# Cavia porcellus CLIC4 Chloride intracellular channel protein [A0A286XFD8]

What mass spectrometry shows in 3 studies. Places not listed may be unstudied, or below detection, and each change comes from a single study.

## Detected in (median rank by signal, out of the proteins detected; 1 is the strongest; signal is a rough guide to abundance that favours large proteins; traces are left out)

  choroid  no. 220 of 6700 (1 study)
  sclera  no. 520 of 6100 (1 study)
  retina  no. 690 of 6600 (1 study)
  cochlea  no. 360 of 1300 (1 study)

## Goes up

  left ventricle free wall of guinea pig hearts | aortic constriction plus isoproterenol heart failure vs sham control | 1.6x (n=4)